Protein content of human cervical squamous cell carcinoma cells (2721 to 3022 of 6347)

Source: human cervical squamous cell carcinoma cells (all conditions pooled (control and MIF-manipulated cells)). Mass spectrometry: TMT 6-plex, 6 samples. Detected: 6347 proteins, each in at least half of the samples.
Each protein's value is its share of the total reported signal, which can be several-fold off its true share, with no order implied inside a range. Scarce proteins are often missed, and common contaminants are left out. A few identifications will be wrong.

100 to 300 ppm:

| Gene name | Description |
| --- | --- |
| ALG13 | UDP-N-acetylglucosamine transferase subunit ALG13 |
| APP | Amyloid-beta precursor protein |
| ATL2 | Atlastin-2 |
| ATP5F1D | ATP synthase F(1) complex subunit delta, mitochondrial |
| BRAP | BRCA1-associated protein |
| CBL | E3 ubiquitin-protein ligase CBL |
| COMMD1 | COMM domain-containing protein 1 |
| DNAJC3 | DnaJ homolog subfamily C member 3 |
| ERCC6L | DNA excision repair protein ERCC-6-like |
| FADS1 |  |
| FAM169A | Soluble lamin-associated protein of 75 kDa |
| FARS2 | Phenylalanine--tRNA ligase, mitochondrial |
| GM2A | Ganglioside GM2 activator |
| GMDS | GDP-mannose 4,6 dehydratase |
| H1-10 | Histone H1.10 |
| INTS10 | Integrator complex subunit 10 |
| KIF3B | Kinesin-like protein KIF3B |
| MRPS27 | Small ribosomal subunit protein mS27 |
| MTMR2 | Phosphatidylinositol-3,5-bisphosphate 3-phosphatase MTMR2 |
| NF1 | Neurofibromin |
| NSL1 | Kinetochore-associated protein NSL1 homolog |
| PAK1IP1 | p21-activated protein kinase-interacting protein 1 |
| PITHD1 | PITH domain-containing protein 1 |
| PPM1B | Protein phosphatase 1B |
| PRKAG1 | 5'-AMP-activated protein kinase subunit gamma-1 |
| PSMF1 | Proteasome inhibitor PI31 subunit |
| SPATA20 | Spermatogenesis-associated protein 20 |
| SRBD1 | S1 RNA-binding domain-containing protein 1 |
| TSG101 | Tumor susceptibility gene 101 protein |
| TUBB3 | Tubulin beta-3 chain |
| VPS52 | Vacuolar protein sorting-associated protein 52 homolog |

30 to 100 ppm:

| Gene | Description |
| --- | --- |
| ABCC3 | ATP-binding cassette sub-family C member 3 |
| ABHD16A |  |
| ACAA1 | 3-ketoacyl-CoA thiolase, peroxisomal |
| ACBD6 | Acyl-CoA-binding domain-containing protein 6 |
| ACP2 | Lysosomal acid phosphatase |
| ACYP1 |  |
| ADRM1 | Proteasomal ubiquitin receptor ADRM1 |
| AL139260.3 |  |
| AL358472.6 |  |
| AL360181.3 |  |
| ALG5 | Dolichyl-phosphate beta-glucosyltransferase |
| ALKBH5 | RNA demethylase ALKBH5 |
| AMPD2 | AMP deaminase 2 |
| AP2S1 |  |
| ARF5 | ADP-ribosylation factor 5 |
| ARHGAP17 | Rho GTPase-activating protein 17 |
| ARIH2 | E3 ubiquitin-protein ligase ARIH2 |
| ARL2BP | ADP-ribosylation factor-like protein 2-binding protein |
| ARL3 | ADP-ribosylation factor-like protein 3 |
| ARL6IP5 | PRA1 family protein 3 |
| ARL8A | ADP-ribosylation factor-like protein 8A |
| ATG3 | Ubiquitin-like-conjugating enzyme ATG3 |
| ATG5 | Autophagy protein 5 |
| ATOX1 |  |
| ATPAF2 | ATP synthase mitochondrial F1 complex assembly factor 2 |
| B3GAT3 | Galactosylgalactosylxylosylprotein 3-beta-glucuronosyltransferase 3 |
| B3GLCT | Beta-1,3-glucosyltransferase |
| BABAM2 | BRISC and BRCA1-A complex member 2 |
| BAIAP2 |  |
| BANF1 | Barrier-to-autointegration factor |
| BCAR1 | Breast cancer anti-estrogen resistance protein 1 |
| BCS1L | Mitochondrial chaperone BCS1 |
| BRCC3 | Lys-63-specific deubiquitinase BRCC36 |
| BYSL | Bystin |
| C2CD5 | C2 domain-containing protein 5 |
| CBX1 | Chromobox protein homolog 1 |
| CCDC25 | Coiled-coil domain-containing protein 25 |
| CCDC43 |  |
| CCS | Copper chaperone for superoxide dismutase |
| CD9 |  |
| CDA | Cytidine deaminase |
| CETN2 | Centrin-2 |
| CHCHD6 |  |
| CHUK | Inhibitor of nuclear factor kappa-B kinase subunit alpha |
| CIP2A |  |
| CLK3 | Dual specificity protein kinase CLK3 |
| CMSS1 | Protein CMSS1 |
| CNOT2 | CCR4-NOT transcription complex subunit 2 |
| CNOT3 | CCR4-NOT transcription complex subunit 3 |
| COG2 | Conserved oligomeric Golgi complex subunit 2 |
| COG3 | Conserved oligomeric Golgi complex subunit 3 |
| COPZ1 |  |
| COQ8B | Atypical kinase COQ8B, mitochondrial |
| COX6B1 |  |
| COX7A2L | Cytochrome c oxidase subunit 7A2-like, mitochondrial |
| CRYZL1 | Quinone oxidoreductase-like protein 1 |
| CTBP2 | C-terminal-binding protein 2 |
| CWC22 | Pre-mRNA-splicing factor CWC22 homolog |
| CYB5A | Cytochrome b5 |
| CYB5B | Cytochrome b5 type B |
| DAZAP1 | DAZ-associated protein 1 |
| DDT | D-dopachrome decarboxylase |
| DDX19A | ATP-dependent RNA helicase DDX19A |
| DDX39A | ATP-dependent RNA helicase DDX39A |
| DIAPH3 | Protein diaphanous homolog 3 |
| DIMT1 |  |
| DIS3L2 |  |
| DNAJB6 |  |
| ENG | Endoglin |
| EPB41L2 |  |
| ERCC2 | General transcription and DNA repair factor IIH helicase subunit XPD |
| ERI3 | ERI1 exoribonuclease 3 |
| EXOC6B |  |
| EXOSC3 | Exosome complex component RRP40 |
| EXOSC5 | Exosome complex component RRP46 |
| EYA3 | Protein phosphatase EYA3 |
| FAM120C | Constitutive coactivator of PPAR-gamma-like protein 2 |
| FBLN1 | Fibulin-1 |
| FKBP5 | Peptidyl-prolyl cis-trans isomerase FKBP5 |
| FNBP1 | Formin-binding protein 1 |
| FOXRED2 | FAD-dependent oxidoreductase domain-containing protein 2 |
| FXR2 | RNA-binding protein FXR2 |
| GAMT | Guanidinoacetate N-methyltransferase |
| GBP1 | Guanylate-binding protein 1 |
| GCLM | Glutamate--cysteine ligase regulatory subunit |
| GDE1 | Glycerophosphodiester phosphodiesterase 1 |
| GIGYF2 | GRB10-interacting GYF protein 2 |
| GMPPB | Mannose-1-phosphate guanylyltransferase catalytic subunit beta |
| GNB1 | Guanine nucleotide-binding protein G(I)/G(S)/G(T) subunit beta-1 |
| GNB4 |  |
| GNPNAT1 | Glucosamine 6-phosphate N-acetyltransferase |
| GORASP2 | Golgi reassembly-stacking protein 2 |
| GRK2 | Beta-adrenergic receptor kinase 1 |
| GTF2H1 | General transcription factor IIH subunit 1 |
| GTPBP6 | Putative GTP-binding protein 6 |
| GYG1 | Glycogenin-1 |
| H1-0 | Histone H1.0 |
| H3-7 | Histone H3-7 |
| HDAC2 | Histone deacetylase 2 |
| HDHD3 | Haloacid dehalogenase-like hydrolase domain-containing protein 3 |
| HEATR3 | HEAT repeat-containing protein 3 |
| HECTD4 |  |
| HINT2 | Adenosine 5'-monophosphoramidase HINT2 |
| HIP1R | Huntingtin-interacting protein 1-related protein |
| HLCS | Biotin--protein ligase |
| HSF1 | Heat shock factor protein 1 |
| IMP3 | U3 small nucleolar ribonucleoprotein protein IMP3 |
| INPP5B | Type II inositol 1,4,5-trisphosphate 5-phosphatase |
| IRF3 | Interferon regulatory factor 3 |
| KATNA1 | Katanin p60 ATPase-containing subunit A1 |
| KATNB1 | Katanin p80 WD40 repeat-containing subunit B1 |
| KDM5A | Lysine-specific demethylase 5A |
| KIF2C | Kinesin-like protein KIF2C |
| KIFAP3 | Kinesin-associated protein 3 |
| KMT2A | Histone-lysine N-methyltransferase 2A |
| LAMP1 | Lysosome-associated membrane glycoprotein 1 |
| LARP4B |  |
| LAS1L | Ribosomal biogenesis protein LAS1L |
| LIN7C | Protein lin-7 homolog C |
| LMAN2L | VIP36-like protein |
| LMF2 | Lipase maturation factor 2 |
| LPCAT2 | Lysophosphatidylcholine acyltransferase 2 |
| LRRC41 | Leucine-rich repeat-containing protein 41 |
| LRRFIP2 | Leucine-rich repeat flightless-interacting protein 2 |
| MAD2L1 | Mitotic spindle assembly checkpoint protein MAD2A |
| MAIP1 | m-AAA protease-interacting protein 1, mitochondrial |
| MAK16 | Protein MAK16 homolog |
| MBLAC2 | Acyl-coenzyme A thioesterase MBLAC2 |
| MCAT | Malonyl-CoA-acyl carrier protein transacylase, mitochondrial |
| MCM3AP | Germinal-center associated nuclear protein |
| MED12 | Mediator of RNA polymerase II transcription subunit 12 |
| MED15 | Mediator of RNA polymerase II transcription subunit 15 |
| MEN1 |  |
| MICU1 |  |
| MICU2 | Calcium uptake protein 2, mitochondrial |
| MINK1 | Misshapen-like kinase 1 |
| MLYCD | Malonyl-CoA decarboxylase, mitochondrial |
| MRPL11 | Large ribosomal subunit protein uL11m |
| MRPL13 | Large ribosomal subunit protein uL13m |
| MRPL2 | Large ribosomal subunit protein uL2m |
| MRPL49 | Large ribosomal subunit protein mL49 |
| MRPS15 | Small ribosomal subunit protein uS15m |
| MRPS34 |  |
| MSRB3 | Methionine-R-sulfoxide reductase B3 |
| MTARC1 | Mitochondrial amidoxime-reducing component 1 |
| MTFMT | Methionyl-tRNA formyltransferase, mitochondrial |
| NAA10 | N-alpha-acetyltransferase 10 |
| NCKIPSD | NCK-interacting protein with SH3 domain |
| NDUFA11 | NADH dehydrogenase [ubiquinone] 1 alpha subcomplex subunit 11 |
| NDUFA8 | NADH dehydrogenase [ubiquinone] 1 alpha subcomplex subunit 8 |
| NDUFAF2 | NADH dehydrogenase [ubiquinone] 1 alpha subcomplex assembly factor 2 |
| NDUFB5 |  |
| NDUFS6 | NADH dehydrogenase [ubiquinone] iron-sulfur protein 6, mitochondrial |
| NECTIN2 | Nectin-2 |
| NEDD1 | Protein NEDD1 |
| NENF | Neudesin |
| NFYC | Nuclear transcription factor Y subunit gamma |
| NIF3L1 | NIF3-like protein 1 |
| NIPSNAP3A | Protein NipSnap homolog 3A |
| NMNAT1 | Nicotinamide/nicotinic acid mononucleotide adenylyltransferase 1 |
| NOB1 | RNA-binding protein NOB1 |
| NT5C | 5'(3')-deoxyribonucleotidase, cytosolic type |
| NUDCD2 | NudC domain-containing protein 2 |
| ORC3 | Origin recognition complex subunit 3 |
| OSBPL1A | Oxysterol-binding protein-related protein 1 |
| OSTF1 | Osteoclast-stimulating factor 1 |
| PAK4 | Serine/threonine-protein kinase PAK 4 |
| PCCB |  |
| PDE4DIP | Myomegalin |
| PDXDC1 |  |
| PEA15 | Astrocytic phosphoprotein PEA-15 |
| PELO | Protein pelota homolog |
| PEX5 |  |
| PHF10 | PHD finger protein 10 |
| PHYH | Phytanoyl-CoA dioxygenase, peroxisomal |
| PIH1D1 | PIH1 domain-containing protein 1 |
| PLK1 | Serine/threonine-protein kinase PLK1 |
| PODXL | Podocalyxin |
| POLG | DNA polymerase subunit gamma-1 |
| POLR1C | DNA-directed RNA polymerases I and III subunit RPAC1 |
| POLR2C | DNA-directed RNA polymerase II subunit RPB3 |
| POLR2E | DNA-directed RNA polymerases I, II, and III subunit RPABC1 |
| PPP3R1 |  |
| PPP4C | Serine/threonine-protein phosphatase 4 catalytic subunit |
| PRKCI | Protein kinase C iota type |
| PRPF39 | Pre-mRNA-processing factor 39 |
| PSME4 | Proteasome activator complex subunit 4 |
| PSPH | Phosphoserine phosphatase |
| PYCR3 |  |
| QPCTL | Glutaminyl-peptide cyclotransferase-like protein |
| RAB12 |  |
| RAB22A | Ras-related protein Rab-22A |
| RAD54L2 | Helicase ARIP4 |
| RALBP1 | RalA-binding protein 1 |
| RAPGEF6 | Rap guanine nucleotide exchange factor 6 |
| RBM19 | Probable RNA-binding protein 19 |
| RBM42 | RNA-binding protein 42 |
| RCOR1 | REST corepressor 1 |
| RDH14 | Retinol dehydrogenase 14 |
| RETREG3 | Reticulophagy regulator 3 |
| RFT1 | Man(5)GlcNAc(2)-PP-dolichol translocation protein RFT1 |
| RMND5A | E3 ubiquitin-protein transferase RMND5A |
| RNASET2 |  |
| RNF14 | E3 ubiquitin-protein ligase RNF14 |
| RPAP1 | RNA polymerase II-associated protein 1 |
| RPL36 | Large ribosomal subunit protein eL36 |
| RPS23 | Small ribosomal subunit protein uS12 |
| RRAS | Ras-related protein R-Ras |
| RTKN | Rhotekin |
| S100A16 | Protein S100-A16 |
| SCAF4 | SR-related and CTD-associated factor 4 |
| SCRN2 |  |
| SDR39U1 | Epimerase family protein SDR39U1 |
| SEC61A1 |  |
| SEL1L | Protein sel-1 homolog 1 |
| SEPTIN6 | Septin-6 |
| SETD7 | Histone-lysine N-methyltransferase SETD7 |
| SH2D4A | SH2 domain-containing protein 4A |
| SHOC2 | Leucine-rich repeat protein SHOC-2 |
| SLC25A29 | Mitochondrial basic amino acids transporter |
| SLC35A4 |  |
| SLC38A10 | Solute carrier family 38 member 10 |
| SLU7 | Pre-mRNA-splicing factor SLU7 |
| SMNDC1 | Survival of motor neuron-related-splicing factor 30 |
| SNRPB2 | U2 small nuclear ribonucleoprotein B'' |
| SNU13 |  |
| SNX7 | Sorting nexin-7 |
| SQSTM1 | Sequestosome-1 |
| SRFBP1 | Serum response factor-binding protein 1 |
| SRP9 | Signal recognition particle 9 kDa protein |
| STAT2 | Signal transducer and activator of transcription 2 |
| STAT5B | Signal transducer and activator of transcription 5B |
| STAT6 | Signal transducer and activator of transcription 6 |
| STUB1 | E3 ubiquitin-protein ligase CHIP |
| SYNJ1 |  |
| SYNJ2BP-COX16 |  |
| TAMM41 | Phosphatidate cytidylyltransferase, mitochondrial |
| TAP2 |  |
| TGFB1I1 | Transforming growth factor beta-1-induced transcript 1 protein |
| TIAL1 | Nucleolysin TIAR |
| TMEM189-UBE2V1 |  |
| TMEM209 | Transmembrane protein 209 |
| TOLLIP | Toll-interacting protein |
| TOMM34 | Mitochondrial import receptor subunit TOM34 |
| TPMT | Thiopurine S-methyltransferase |
| TRAPPC3 | Trafficking protein particle complex subunit 3 |
| TRIM21 | E3 ubiquitin-protein ligase TRIM21 |
| TRIOBP |  |
| TTI1 | TELO2-interacting protein 1 homolog |
| TXNDC9 | Thioredoxin domain-containing protein 9 |
| TXNL1 | Thioredoxin-like protein 1 |
| TXNL4A | Thioredoxin-like protein 4A |
| UBASH3B | Ubiquitin-associated and SH3 domain-containing protein B |
| UBE2S | Ubiquitin-conjugating enzyme E2 S |
| UFC1 | Ubiquitin-fold modifier-conjugating enzyme 1 |
| URB2 | Unhealthy ribosome biogenesis protein 2 homolog |
| UROD | Uroporphyrinogen decarboxylase |
| UTP11 | Probable U3 small nucleolar RNA-associated protein 11 |
| VEZF1 | Vascular endothelial zinc finger 1 |
| VPS16 | Vacuolar protein sorting-associated protein 16 homolog |
| VPS26C | Vacuolar protein sorting-associated protein 26C |
| VPS39 | Vam6/Vps39-like protein |
| VPS50 | Syndetin |
| WDR91 | WD repeat-containing protein 91 |
| WRNIP1 | ATPase WRNIP1 |
| YES1 |  |
| YKT6 | Synaptobrevin homolog YKT6 |
| YTHDC1 |  |
| ZBTB11 | Zinc finger and BTB domain-containing protein 11 |
| ZFYVE19 | Abscission/NoCut checkpoint regulator |
| ZNF326 | DBIRD complex subunit ZNF326 |